Zea mays ZEAMMB73_Zm00001d018936 (Putative ribose-5-phosphate isomerase 3 chloroplastic)

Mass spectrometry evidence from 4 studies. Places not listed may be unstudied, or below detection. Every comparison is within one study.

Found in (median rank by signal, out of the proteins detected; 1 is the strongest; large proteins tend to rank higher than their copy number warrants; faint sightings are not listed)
* leaf: #740 of 1700 (1 study)
* root: #1100 of 3700 (2 studies, 1000 to 1200)

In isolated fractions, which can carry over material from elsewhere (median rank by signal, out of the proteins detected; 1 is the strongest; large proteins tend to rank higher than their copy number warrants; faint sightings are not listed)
* leaf, depleted of abundant proteins: #79 of 2100 (1 study)

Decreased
* drought (10 days) vs well-watered, in inbred B73, in RuBisCO-depleted leaf extracts of maize inbred B73: 1.9x (n=3)